== Uncharacterized protein (ABCB8) in Gallus gallus ==

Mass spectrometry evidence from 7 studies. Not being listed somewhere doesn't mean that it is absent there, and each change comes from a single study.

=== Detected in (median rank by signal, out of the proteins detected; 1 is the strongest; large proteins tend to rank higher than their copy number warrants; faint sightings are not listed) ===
- liver | rank 1200 of 5300 (1 study)
- brain | rank 2200 of 6300 (1 study)
- chondrogenic micromass culture | rank 3200 of 5900 (1 study)
- midbrain | rank 3200 of 5800 (1 study)
- DT40 cells | rank 3400 of 6100 (1 study)
- bursa of Fabricius (Gallus gallus with Reticuloendotheliosis virus) | rank 3800 of 5600 (1 study)

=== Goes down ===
- chondrogenic micromass cultures from chicken embryonic limb bud chondroprogenitor cells; day 15 vs day 1 of chondrogenic culture: 1.8-fold (n=3)

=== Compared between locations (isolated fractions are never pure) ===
- Gallus gallus embryo cells; migrasomes (collagen) vs cell body: 1.7-fold higher (n=3)
- Gallus gallus embryo cells; migrasomes (trypsin) vs cell body: 1.9-fold higher (n=2)